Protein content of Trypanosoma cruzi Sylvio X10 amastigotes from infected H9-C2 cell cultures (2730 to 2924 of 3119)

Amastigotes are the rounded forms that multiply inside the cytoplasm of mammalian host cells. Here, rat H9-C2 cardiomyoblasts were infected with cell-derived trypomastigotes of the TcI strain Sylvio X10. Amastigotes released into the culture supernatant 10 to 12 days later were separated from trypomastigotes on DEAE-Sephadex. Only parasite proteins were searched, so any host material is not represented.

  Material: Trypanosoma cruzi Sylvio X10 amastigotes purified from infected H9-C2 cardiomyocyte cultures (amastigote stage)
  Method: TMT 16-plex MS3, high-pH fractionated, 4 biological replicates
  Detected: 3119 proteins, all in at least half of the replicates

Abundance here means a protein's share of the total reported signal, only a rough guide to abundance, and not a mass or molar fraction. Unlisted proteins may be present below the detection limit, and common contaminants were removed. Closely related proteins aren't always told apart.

{"Gene name": "Tc00.1047053506739.40", "Protein name": "Uncharacterized protein", "Amount (ppm)": 24, "Seen in": "3/4"}
{"Gene name": "TCDM_03029", "Protein name": "Bardet-Biedl syndrome 7 protein", "Amount (ppm)": 24, "Seen in": "3/4"}
{"Gene name": "C4B63_12g318", "Protein name": "BSD domain-containing protein", "Amount (ppm)": 24, "Seen in": "4/4"}
{"Gene name": "C3747_14g68", "Protein name": "Multicopper oxidase", "Amount (ppm)": 24, "Seen in": "3/4"}
{"Gene name": "TCDM_01651", "Protein name": "GTP-binding protein", "Amount (ppm)": 24, "Seen in": "4/4"}
{"Gene name": "C3747_9g255", "Protein name": "Putative calpain-like cysteine peptidase", "Amount (ppm)": 24, "Seen in": "3/4"}
{"Gene name": "C4B63_187g2", "Protein name": "RRM domain-containing protein", "Amount (ppm)": 24, "Seen in": "3/4"}
{"Gene name": "C4B63_41g299", "Protein name": "Putative retrotransposon hot spot (RHS) protein", "Amount (ppm)": 24, "Seen in": "3/4"}
{"Gene name": "C4B63_145g31", "Protein name": "Aldose 1-epimerase", "Amount (ppm)": 24, "Seen in": "3/4"}
{"Gene name": "A0A024A3P0", "Protein name": "Putative RNA binding protein", "Amount (ppm)": 24, "Seen in": "3/4"}
{"Gene name": "TCDM_07348", "Protein name": "PRP1 splicing factor N-terminal domain-containing protein", "Amount (ppm)": 24, "Seen in": "4/4"}
{"Gene name": "C3747_40g123", "Protein name": "Paraflagellar rod protein", "Amount (ppm)": 24, "Seen in": "4/4"}
{"Gene name": "C4B63_304g12", "Protein name": "Uncharacterized protein", "Amount (ppm)": 24, "Seen in": "3/4"}
{"Gene name": "TCDM_03710", "Protein name": "Nuclear lim interactor-interacting factor", "Amount (ppm)": 24, "Seen in": "3/4"}
{"Gene name": "Tc00.1047053506797.110", "Protein name": "Uncharacterized protein", "Amount (ppm)": 24, "Seen in": "3/4"}
{"Gene name": "ECC02_006502", "Protein name": "CCDC113/CCDC96 coiled-coil domain-containing protein", "Amount (ppm)": 24, "Seen in": "3/4"}
{"Gene name": "C4B63_95g37", "Protein name": "Uncharacterized protein", "Amount (ppm)": 24, "Seen in": "3/4"}
{"Gene name": "C3747_87g71", "Protein name": "Uncharacterized protein", "Amount (ppm)": 24, "Seen in": "3/4"}
{"Gene name": "TCDM_03814", "Protein name": "Uncharacterized protein", "Amount (ppm)": 24, "Seen in": "3/4"}
{"Gene name": "Tc00.1047053511291.100", "Protein name": "Synaptobrevin-type transport protein, putative", "Amount (ppm)": 24, "Seen in": "4/4"}
{"Gene name": "TCDM_03199", "Protein name": "Guanine nucleotide-binding protein subunit beta-like protein", "Amount (ppm)": 24, "Seen in": "4/4"}
{"Gene name": "C3747_33g87", "Protein name": "Centrin-3", "Amount (ppm)": 24, "Seen in": "4/4"}
{"Gene name": "TCDM_06835", "Protein name": "Uncharacterized protein", "Amount (ppm)": 24, "Seen in": "4/4"}
{"Gene name": "C4B63_17g254", "Protein name": "Putative NAD+ synthase", "Amount (ppm)": 24, "Seen in": "4/4"}
{"Gene name": "Tc00.1047053508815.140", "Protein name": "Protein transport protein sec13, putative", "Amount (ppm)": 24, "Seen in": "4/4"}
{"Gene name": "ECC02_000501", "Protein name": "Uncharacterized protein", "Amount (ppm)": 23, "Seen in": "4/4"}
{"Gene name": "ECC02_013473", "Protein name": "Histidine kinase DNA gyrase B HSP90 like ATPase", "Amount (ppm)": 23, "Seen in": "4/4"}
{"Gene name": "MOQ_005116", "Protein name": "RING-type E3 ubiquitin transferase (cysteine targeting)", "Amount (ppm)": 23, "Seen in": "4/4"}
{"Gene name": "ECC02_004722", "Protein name": "USP domain-containing protein", "Amount (ppm)": 23, "Seen in": "4/4"}
{"Gene name": "C3747_333g106c", "Protein name": "Uncharacterized protein", "Amount (ppm)": 23, "Seen in": "4/4"}
{"Gene name": "C4B63_48g103", "Protein name": "CCAAT-binding factor domain-containing protein", "Amount (ppm)": 23, "Seen in": "3/4"}
{"Gene name": "ECC02_006157", "Protein name": "Phosphatidylinositol 4-phosphate 5-kinase", "Amount (ppm)": 23, "Seen in": "3/4"}
{"Gene name": "MOQ_005266", "Protein name": "E3 ubiquitin-protein ligase", "Amount (ppm)": 23, "Seen in": "3/4"}
{"Gene name": "Tc00.1047053507213.40", "Protein name": "Trans-sialidase, putative", "Amount (ppm)": 23, "Seen in": "4/4"}
{"Gene name": "C4B63_54g50", "Protein name": "Uncharacterized protein", "Amount (ppm)": 23, "Seen in": "3/4"}
{"Gene name": "C4B63_38g74", "Protein name": "Elongin-C", "Amount (ppm)": 23, "Seen in": "4/4"}
{"Gene name": "MOQ_005684", "Protein name": "Serine/threonine-protein phosphatase", "Amount (ppm)": 23, "Seen in": "4/4"}
{"Gene name": "C3747_329g19", "Protein name": "Choline/carnitine acyltransferase domain-containing protein", "Amount (ppm)": 23, "Seen in": "4/4"}
{"Gene name": "C3747_105g771c", "Protein name": "Putative 40S ribosomal protein S33", "Amount (ppm)": 23, "Seen in": "3/4"}
{"Gene name": "Tc00.1047053510911.50", "Protein name": "Glycine cleavage system P protein", "Amount (ppm)": 23, "Seen in": "4/4"}
{"Gene name": "TCDM_04138", "Protein name": "Uncharacterized protein", "Amount (ppm)": 23, "Seen in": "4/4"}
{"Gene name": "C4B63_18g172", "Protein name": "Dynein heavy chain", "Amount (ppm)": 23, "Seen in": "3/4"}
{"Gene name": "TCDM_09573", "Protein name": "Golgin-84", "Amount (ppm)": 23, "Seen in": "4/4"}
{"Gene name": "C4B63_2g335", "Protein name": "Uncharacterized protein", "Amount (ppm)": 23, "Seen in": "3/4"}
{"Gene name": "Tc00.1047053507771.50", "Protein name": "Glycerolphosphate mutase, putative", "Amount (ppm)": 23, "Seen in": "3/4"}
{"Gene name": "C4B63_29g6", "Protein name": "Methyltransferase domain-containing protein", "Amount (ppm)": 23, "Seen in": "3/4"}
{"Gene name": "MOQ_000380", "Protein name": "Aspartate aminotransferase, mitochondrial, putative", "Amount (ppm)": 23, "Seen in": "3/4"}
{"Gene name": "C4B63_70g102", "Protein name": "Putative tubulin-tyrosine ligase-like protein", "Amount (ppm)": 23, "Seen in": "3/4"}
{"Gene name": "TCDM_00146", "Protein name": "Plant heme peroxidase family profile domain-containing protein", "Amount (ppm)": 23, "Seen in": "3/4"}
{"Gene name": "Gpi", "Protein name": "Glucose-6-phosphate isomerase", "Amount (ppm)": 23, "Seen in": "4/4"}
{"Gene name": "C4B63_207g12", "Protein name": "Leucine-rich repeat protein (LRRP)", "Amount (ppm)": 23, "Seen in": "3/4"}
{"Gene name": "TCDM_04768", "Protein name": "dihydrolipoyllysine-residue acetyltransferase", "Amount (ppm)": 23, "Seen in": "3/4"}
{"Gene name": "C3747_7g136", "Protein name": "Zinc-finger of a C2HC-type", "Amount (ppm)": 23, "Seen in": "4/4"}
{"Gene name": "TCDM_08267", "Protein name": "Importin N-terminal domain-containing protein", "Amount (ppm)": 23, "Seen in": "3/4"}
{"Gene name": "Tc00.1047053506885.14", "Protein name": "Ribosomal protein L37", "Amount (ppm)": 23, "Seen in": "3/4"}
{"Gene name": "C4B63_42g179", "Protein name": "Ribosome biogenesis regulatory protein", "Amount (ppm)": 23, "Seen in": "4/4"}
{"Gene name": "ECC02_005043", "Protein name": "Elongation of fatty acids protein", "Amount (ppm)": 23, "Seen in": "4/4"}
{"Gene name": "Tc00.1047053508879.120", "Protein name": "Uncharacterized protein", "Amount (ppm)": 22, "Seen in": "3/4"}
{"Gene name": "C4B63_119g34", "Protein name": "Putative retrotransposon hot spot (RHS) protein", "Amount (ppm)": 22, "Seen in": "3/4"}
{"Gene name": "C3747_35g254", "Protein name": "FCP1 homology domain-containing protein", "Amount (ppm)": 22, "Seen in": "3/4"}
{"Gene name": "Tc00.1047053511469.100", "Protein name": "3-methyl-2-oxobutanoate dehydrogenase (2-methylpropanoyl-transferring)", "Amount (ppm)": 22, "Seen in": "4/4"}
{"Gene name": "Tc00.1047053510359.260", "Protein name": "Mitochondrial import inner membrane translocase subunit TIM22", "Amount (ppm)": 22, "Seen in": "3/4"}
{"Gene name": "C4B63_43g216", "Protein name": "Uncharacterized protein", "Amount (ppm)": 22, "Seen in": "3/4"}
{"Gene name": "C3747_7g306", "Protein name": "Putative dual specificity protein phosphatase", "Amount (ppm)": 22, "Seen in": "3/4"}
{"Gene name": "Tc00.1047053506885.390", "Protein name": "AMP deaminase", "Amount (ppm)": 22, "Seen in": "3/4"}
{"Gene name": "Tc00.1047053510187.240", "Protein name": "SAM-dependent MTase RsmB/NOP-type domain-containing protein", "Amount (ppm)": 22, "Seen in": "4/4"}
{"Gene name": "TCDM_08788", "Protein name": "ATPase", "Amount (ppm)": 22, "Seen in": "4/4"}
{"Gene name": "C3747_21g194", "Protein name": "Putative exosome component CSL4", "Amount (ppm)": 22, "Seen in": "4/4"}
{"Gene name": "C3747_20g46", "Protein name": "Putative TLP18.3, Psb32 and MOLO-1 founding proteins of phosphatase", "Amount (ppm)": 22, "Seen in": "3/4"}
{"Gene name": "TCDM_00877", "Protein name": "E3 ubiquitin-protein ligase listerin", "Amount (ppm)": 22, "Seen in": "4/4"}
{"Gene name": "C4B63_46g25", "Protein name": "Putative phospholipid-transporting ATPase 1-like protein", "Amount (ppm)": 22, "Seen in": "4/4"}
{"Gene name": "C4B63_9g517", "Protein name": "Putative methionyl-tRNA formyltransferase", "Amount (ppm)": 22, "Seen in": "4/4"}
{"Gene name": "C4B63_64g186", "Protein name": "Putative trans-sialidase, Group V", "Amount (ppm)": 22, "Seen in": "4/4"}
{"Gene name": "C3747_228g17", "Protein name": "Large ribosomal subunit protein eL34", "Amount (ppm)": 22, "Seen in": "4/4"}
{"Gene name": "TCDM_14188", "Protein name": "COX assembly mitochondrial protein", "Amount (ppm)": 22, "Seen in": "3/4"}
{"Gene name": "TCDM_03848", "Protein name": "Uncharacterized protein", "Amount (ppm)": 22, "Seen in": "3/4"}
{"Gene name": "C4B63_120g70", "Protein name": "Putative Peptide chain release factor 1, mitochondrial", "Amount (ppm)": 22, "Seen in": "4/4"}
{"Gene name": "Tc00.1047053503555.20", "Protein name": "Uncharacterized protein", "Amount (ppm)": 22, "Seen in": "3/4"}
{"Gene name": "Tc00.1047053506247.30", "Protein name": "RNA editing complex protein MP63, putative", "Amount (ppm)": 22, "Seen in": "4/4"}
{"Gene name": "TCDM_00427", "Protein name": "Glycylpeptide N-tetradecanoyltransferase", "Amount (ppm)": 22, "Seen in": "3/4"}
{"Gene name": "TCDM_04753", "Protein name": "Uncharacterized protein", "Amount (ppm)": 21, "Seen in": "3/4"}
{"Gene name": "TCDM_08994", "Protein name": "HMG box domain-containing protein", "Amount (ppm)": 21, "Seen in": "4/4"}
{"Gene name": "TCDM_07957", "Protein name": "U3 small nucleolar RNA-associated protein 6", "Amount (ppm)": 21, "Seen in": "4/4"}
{"Gene name": "Q6QT93", "Protein name": "Putative amino acid transporter PAT12", "Amount (ppm)": 21, "Seen in": "4/4"}
{"Gene name": "Tc00.1047053510243.80", "Protein name": "Histone chaperone domain-containing protein", "Amount (ppm)": 21, "Seen in": "3/4"}
{"Gene name": "Tc00.1047053511127.360", "Protein name": "Bardet-Biedl syndrome 8 protein", "Amount (ppm)": 21, "Seen in": "3/4"}
{"Gene name": "C4B63_128g242c", "Protein name": "Dynein light chain", "Amount (ppm)": 21, "Seen in": "3/4"}
{"Gene name": "C3747_130g27", "Protein name": "Uncharacterized protein", "Amount (ppm)": 21, "Seen in": "3/4"}
{"Gene name": "C4B63_34g316", "Protein name": "SRP9 domain-containing protein", "Amount (ppm)": 21, "Seen in": "4/4"}
{"Gene name": "TCDM_05124", "Protein name": "Kinesin", "Amount (ppm)": 21, "Seen in": "3/4"}
{"Gene name": "C4B63_43g153", "Protein name": "Plant heme peroxidase family profile domain-containing protein", "Amount (ppm)": 21, "Seen in": "4/4"}
{"Gene name": "TCDM_01234", "Protein name": "mRNA (guanine-N(7))-methyltransferase", "Amount (ppm)": 21, "Seen in": "3/4"}
{"Gene name": "C3747_108g182", "Protein name": "Putative retrotransposon hot spot (RHS) protein", "Amount (ppm)": 21, "Seen in": "4/4"}
{"Gene name": "C4B63_80g59", "Protein name": "Putative retrotransposon hot spot protein (RHS,)", "Amount (ppm)": 21, "Seen in": "3/4"}
{"Gene name": "C4B63_20g708c", "Protein name": "Dynein light chain roadblock", "Amount (ppm)": 21, "Seen in": "3/4"}
{"Gene name": "C4B63_16g9", "Protein name": "Uncharacterized protein", "Amount (ppm)": 21, "Seen in": "3/4"}
{"Gene name": "Tc00.1047053506989.190", "Protein name": "Lipophosphoglycan biosynthetic protein, putative", "Amount (ppm)": 21, "Seen in": "3/4"}
{"Gene name": "TCDM_00584", "Protein name": "Phosphatidylinositol-4-phosphate 5-kinase", "Amount (ppm)": 21, "Seen in": "4/4"}
{"Gene name": "C3747_83g58", "Protein name": "Dynamin N-terminal domain-containing protein", "Amount (ppm)": 21, "Seen in": "3/4"}
{"Gene name": "Tc00.1047053507089.240", "Protein name": "Uncharacterized protein", "Amount (ppm)": 21, "Seen in": "4/4"}
{"Gene name": "Tc00.1047053509455.114", "Protein name": "Uncharacterized protein", "Amount (ppm)": 21, "Seen in": "3/4"}
{"Gene name": "C4B63_319g2", "Protein name": "Uncharacterized protein", "Amount (ppm)": 21, "Seen in": "3/4"}
{"Gene name": "Tc00.1047053510635.50", "Protein name": "Zinc-binding phosphatase, putative", "Amount (ppm)": 21, "Seen in": "3/4"}
{"Gene name": "C3747_41g272", "Protein name": "HOOK N-terminal domain-containing protein", "Amount (ppm)": 21, "Seen in": "3/4"}
{"Gene name": "C4B63_322g8", "Protein name": "tRNA-dihydrouridine(16/17) synthase", "Amount (ppm)": 21, "Seen in": "4/4"}
{"Gene name": "MOQ_002315", "Protein name": "Dynein heavy chain, putative", "Amount (ppm)": 21, "Seen in": "4/4"}
{"Gene name": "Tc00.1047053510187.250", "Protein name": "Dynein light chain", "Amount (ppm)": 21, "Seen in": "3/4"}
{"Gene name": "Tc00.1047053507897.20", "Protein name": "Squalene synthase", "Amount (ppm)": 20, "Seen in": "4/4"}
{"Gene name": "MOQ_008400", "Protein name": "G domain-containing protein", "Amount (ppm)": 20, "Seen in": "3/4"}
{"Gene name": "MOQ_002274", "Protein name": "Crooked neck", "Amount (ppm)": 20, "Seen in": "3/4"}
{"Gene name": "TCDM_10533", "Protein name": "Pterin-4-alpha-carbinolamine dehydratase", "Amount (ppm)": 20, "Seen in": "3/4"}
{"Gene name": "C4B63_39g340", "Protein name": "Putative replication factor C, subunit 4", "Amount (ppm)": 20, "Seen in": "3/4"}
{"Gene name": "C3747_40g133", "Protein name": "Small ribosomal subunit protein uS5 C-terminal domain-containing protein", "Amount (ppm)": 20, "Seen in": "3/4"}
{"Gene name": "C3747_202g17", "Protein name": "Putative translation initiation factor EIF-2b alpha subunit", "Amount (ppm)": 20, "Seen in": "4/4"}
{"Gene name": "MOQ_002422", "Protein name": "Trans-sialidase, putative", "Amount (ppm)": 20, "Seen in": "4/4"}
{"Gene name": "TCDM_04673", "Protein name": "Uncharacterized protein", "Amount (ppm)": 20, "Seen in": "3/4"}
{"Gene name": "MOQ_002648", "Protein name": "Uracil phosphoribosyltransferase, putative", "Amount (ppm)": 20, "Seen in": "3/4"}
{"Gene name": "TCDM_06623", "Protein name": "Flap endonuclease 1", "Amount (ppm)": 20, "Seen in": "4/4"}
{"Gene name": "C4B63_20g218", "Protein name": "phosphopyruvate hydratase", "Amount (ppm)": 20, "Seen in": "3/4"}
{"Gene name": "C3747_322g12", "Protein name": "B30.2/SPRY domain-containing protein", "Amount (ppm)": 20, "Seen in": "3/4"}
{"Gene name": "C4B63_94g79", "Protein name": "Putative retrotransposon hot spot protein (RHS,)", "Amount (ppm)": 20, "Seen in": "3/4"}
{"Gene name": "C4B63_2g536", "Protein name": "Putative diacylglycerol acyltransferase", "Amount (ppm)": 20, "Seen in": "4/4"}
{"Gene name": "ECC02_001470", "Protein name": "Sialidase domain-containing protein", "Amount (ppm)": 20, "Seen in": "4/4"}
{"Gene name": "C4B63_25g234", "Protein name": "RNA cytidine acetyltransferase", "Amount (ppm)": 20, "Seen in": "3/4"}
{"Gene name": "C4B63_206g123c", "Protein name": "Uncharacterized protein", "Amount (ppm)": 20, "Seen in": "3/4"}
{"Gene name": "C4B63_240g5", "Protein name": "Putative trans-sialidase, Group II", "Amount (ppm)": 20, "Seen in": "3/4"}
{"Gene name": "C3747_47g287", "Protein name": "Putative Zinc-finger containing protein", "Amount (ppm)": 20, "Seen in": "4/4"}
{"Gene name": "TCDM_06905", "Protein name": "tRNA (guanine(26)-N(2))-dimethyltransferase", "Amount (ppm)": 20, "Seen in": "3/4"}
{"Gene name": "MOQ_001111", "Protein name": "Peptidase S54 rhomboid domain-containing protein", "Amount (ppm)": 20, "Seen in": "3/4"}
{"Gene name": "C4B63_19g186", "Protein name": "TATA-binding protein interacting (TIP20) domain-containing protein", "Amount (ppm)": 20, "Seen in": "3/4"}
{"Gene name": "C3747_35g119", "Protein name": "Putative inosine-guanine nucleoside hydrolase", "Amount (ppm)": 20, "Seen in": "4/4"}
{"Gene name": "C4B63_83g70", "Protein name": "Uncharacterized protein", "Amount (ppm)": 20, "Seen in": "3/4"}
{"Gene name": "TCDM_07553", "Protein name": "Uncharacterized protein", "Amount (ppm)": 20, "Seen in": "4/4"}
{"Gene name": "TCDM_14394", "Protein name": "Tim10-like domain-containing protein", "Amount (ppm)": 20, "Seen in": "3/4"}
{"Gene name": "Tc00.1047053508065.40", "Protein name": "BAP29/BAP31 transmembrane domain-containing protein", "Amount (ppm)": 20, "Seen in": "4/4"}
{"Gene name": "C3747_203g65", "Protein name": "Putative trans-sialidase, Group VI", "Amount (ppm)": 20, "Seen in": "3/4"}
{"Gene name": "C4B63_56g59", "Protein name": "Leucine-rich repeat protein (LRRP)", "Amount (ppm)": 20, "Seen in": "3/4"}
{"Gene name": "C3747_117g84", "Protein name": "Cytochrome b5 domain-containing protein 1", "Amount (ppm)": 19, "Seen in": "3/4"}
{"Gene name": "TCDM_03646", "Protein name": "Vacuolar ATP synthase subunit d", "Amount (ppm)": 19, "Seen in": "3/4"}
{"Gene name": "TCDM_05870", "Protein name": "Plus3 domain-containing protein", "Amount (ppm)": 19, "Seen in": "4/4"}
{"Gene name": "C4B63_9g501", "Protein name": "Mucin-associated surface protein (MASP)", "Amount (ppm)": 19, "Seen in": "3/4"}
{"Gene name": "TCDM_02935", "Protein name": "Phosphoribosylpyrophosphate synthetase", "Amount (ppm)": 19, "Seen in": "3/4"}
{"Gene name": "TCDM_06518", "Protein name": "CCHC-type domain-containing protein", "Amount (ppm)": 19, "Seen in": "3/4"}
{"Gene name": "C3747_10g335", "Protein name": "Large ribosomal subunit protein mL46", "Amount (ppm)": 19, "Seen in": "3/4"}
{"Gene name": "C3747_329g18", "Protein name": "Putative DIS3-like exonuclease", "Amount (ppm)": 19, "Seen in": "3/4"}
{"Gene name": "TCDM_03927", "Protein name": "Protein kinase", "Amount (ppm)": 19, "Seen in": "3/4"}
{"Gene name": "TCDM_00441", "Protein name": "U3 small nucleolar RNA-associated protein 14", "Amount (ppm)": 19, "Seen in": "3/4"}
{"Gene name": "C4B63_6g489", "Protein name": "Sas10 C-terminal domain-containing protein", "Amount (ppm)": 19, "Seen in": "3/4"}
{"Gene name": "C4B63_170g30", "Protein name": "Putative calmodulin", "Amount (ppm)": 19, "Seen in": "3/4"}
{"Gene name": "TCDM_01226", "Protein name": "SET domain-containing protein", "Amount (ppm)": 19, "Seen in": "3/4"}
{"Gene name": "ECC02_000638", "Protein name": "Transmembrane protein, conserved", "Amount (ppm)": 19, "Seen in": "4/4"}
{"Gene name": "Tc00.1047053508503.100", "Protein name": "Uncharacterized protein", "Amount (ppm)": 19, "Seen in": "3/4"}
{"Gene name": "MOQ_010059", "Protein name": "Proteasome regulatory non-ATPase subunit 6, putative", "Amount (ppm)": 19, "Seen in": "3/4"}
{"Gene name": "TCDM_14415", "Protein name": "Dynein light chain roadblock", "Amount (ppm)": 19, "Seen in": "3/4"}
{"Gene name": "TCDM_08114", "Protein name": "Uncharacterized protein", "Amount (ppm)": 19, "Seen in": "3/4"}
{"Gene name": "C3747_9g373", "Protein name": "CCAAT-binding factor domain-containing protein", "Amount (ppm)": 19, "Seen in": "4/4"}
{"Gene name": "C4B63_8g557", "Protein name": "Uncharacterized protein", "Amount (ppm)": 19, "Seen in": "3/4"}
{"Gene name": "TCDM_03177", "Protein name": "Aldehyde dehydrogenase", "Amount (ppm)": 18, "Seen in": "3/4"}
{"Gene name": "Tc00.1047053507949.50", "Protein name": "Uncharacterized protein", "Amount (ppm)": 18, "Seen in": "4/4"}
{"Gene name": "C4B63_605g1", "Protein name": "Putative retrotransposon hot spot (RHS) protein", "Amount (ppm)": 18, "Seen in": "3/4"}
{"Gene name": "TCDM_12448", "Protein name": "Cilia- and flagella-associated protein 58 central coiled coil domain-containing protein", "Amount (ppm)": 18, "Seen in": "3/4"}
{"Gene name": "C4B63_221g25", "Protein name": "Putative actin interacting protein-like protein", "Amount (ppm)": 18, "Seen in": "3/4"}
{"Gene name": "C4B63_122g17", "Protein name": "Non-specific serine/threonine protein kinase", "Amount (ppm)": 18, "Seen in": "3/4"}
{"Gene name": "TCDM_04168", "Protein name": "RING-type E3 ubiquitin transferase", "Amount (ppm)": 18, "Seen in": "3/4"}
{"Gene name": "C4B63_80g25", "Protein name": "Putative ubiquitin hydrolase", "Amount (ppm)": 18, "Seen in": "3/4"}
{"Gene name": "C4B63_86g5", "Protein name": "Putative katanin", "Amount (ppm)": 18, "Seen in": "3/4"}
{"Gene name": "C4B63_10g280", "Protein name": "Putative dihydrolipoamide dehydrogenase", "Amount (ppm)": 18, "Seen in": "3/4"}
{"Gene name": "C3747_18g1042c", "Protein name": "Putative 40S ribosomal protein S27", "Amount (ppm)": 18, "Seen in": "3/4"}
{"Gene name": "C4B63_117g52", "Protein name": "Putative choline/carnitine O-acyltransferase", "Amount (ppm)": 18, "Seen in": "3/4"}
{"Gene name": "C3747_51g242", "Protein name": "Uncharacterized protein", "Amount (ppm)": 18, "Seen in": "3/4"}
{"Gene name": "C4B63_134g36", "Protein name": "Putative dihydroorotase", "Amount (ppm)": 18, "Seen in": "3/4"}
{"Gene name": "C4B63_16g157", "Protein name": "Cilia- and flagella-associated protein 53", "Amount (ppm)": 18, "Seen in": "3/4"}
{"Gene name": "C4B63_12g306", "Protein name": "Uncharacterized protein", "Amount (ppm)": 18, "Seen in": "3/4"}
{"Gene name": "C4B63_7g422", "Protein name": "Dihydropteridine reductase", "Amount (ppm)": 18, "Seen in": "3/4"}
{"Gene name": "C3747_742g32c", "Protein name": "Putative monothiol glutaredoxin", "Amount (ppm)": 18, "Seen in": "4/4"}
{"Gene name": "TCDM_14168", "Protein name": "Uncharacterized protein", "Amount (ppm)": 17, "Seen in": "3/4"}
{"Gene name": "TCDM_08564", "Protein name": "Uncharacterized protein", "Amount (ppm)": 17, "Seen in": "3/4"}
{"Gene name": "TCDM_08190", "Protein name": "Uncharacterized protein", "Amount (ppm)": 17, "Seen in": "3/4"}
{"Gene name": "TCDM_07072", "Protein name": "tRNA 4-demethylwyosine synthase (AdoMet-dependent)", "Amount (ppm)": 17, "Seen in": "3/4"}
{"Gene name": "C4B63_2g54", "Protein name": "Pru domain-containing protein", "Amount (ppm)": 17, "Seen in": "3/4"}
{"Gene name": "C4B63_55g26", "Protein name": "Mitochondrial DNA topoisomerase II", "Amount (ppm)": 17, "Seen in": "3/4"}
{"Gene name": "MOQ_002385", "Protein name": "Fibronectin type-III domain-containing protein", "Amount (ppm)": 17, "Seen in": "3/4"}
{"Gene name": "TCDM_00165", "Protein name": "Peroxin 19", "Amount (ppm)": 17, "Seen in": "4/4"}
{"Gene name": "Tc00.1047053509717.30", "Protein name": "Exportin-1/Importin-beta-like domain-containing protein", "Amount (ppm)": 17, "Seen in": "4/4"}
{"Gene name": "C4B63_85g66", "Protein name": "EF-hand domain-containing protein", "Amount (ppm)": 17, "Seen in": "3/4"}
{"Gene name": "TCDM_14413", "Protein name": "PA domain-containing protein", "Amount (ppm)": 17, "Seen in": "3/4"}
{"Gene name": "Tc00.1047053507129.10", "Protein name": "Actin 2, putative", "Amount (ppm)": 17, "Seen in": "4/4"}
{"Gene name": "C4B63_30g291", "Protein name": "Putative retrotransposon hot spot (RHS) protein", "Amount (ppm)": 17, "Seen in": "4/4"}
{"Gene name": "C4B63_55g91", "Protein name": "WW domain-containing protein", "Amount (ppm)": 16, "Seen in": "3/4"}
{"Gene name": "C4B63_42g250", "Protein name": "Guanine nucleotide-binding protein subunit beta-like protein", "Amount (ppm)": 16, "Seen in": "3/4"}
{"Gene name": "Tc00.1047053511635.60", "Protein name": "Ankyrin repeat protein", "Amount (ppm)": 16, "Seen in": "3/4"}
{"Gene name": "TCDM_08061", "Protein name": "Vacuolar protein sorting-associated protein 13 DH-like domain-containing protein", "Amount (ppm)": 16, "Seen in": "4/4"}
{"Gene name": "Tc00.1047053511517.60", "Protein name": "formate--tetrahydrofolate ligase", "Amount (ppm)": 16, "Seen in": "3/4"}
{"Gene name": "C4B63_42g51", "Protein name": "Putative mitochondrial oligo U binding protein TBRGG1", "Amount (ppm)": 16, "Seen in": "3/4"}
{"Gene name": "C4B63_19g254", "Protein name": "Putative copper-transporting ATPase-like protein", "Amount (ppm)": 16, "Seen in": "3/4"}